**Sus scrofa NXF1 (Nuclear RNA export factor 1)**

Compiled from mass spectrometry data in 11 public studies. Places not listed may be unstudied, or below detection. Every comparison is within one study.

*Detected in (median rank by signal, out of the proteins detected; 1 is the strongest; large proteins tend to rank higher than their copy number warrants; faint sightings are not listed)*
- granulosa cells | no. 1300 of 3700 (2 studies, 570 to 2000)
- peripheral blood mononuclear cells | no. 1600 of 2800 (1 study)
- jejunum | no. 1800 of 3500 (1 study)
- pancreatic ductal organoids | no. 3100 of 8300 (1 study)
- anterior pituitary cells | no. 2900 of 6400 (1 study)
- cecum | no. 2300 of 3500 (1 study)
- pancreas | no. 3700 of 6500 (2 studies, 3600 to 3900)
- endometrium | no. 3300 of 5100 (1 study)
- longissimus dorsi muscle | no. 3500 of 5100 (1 study)
- lung | no. 4000 of 6100 (1 study)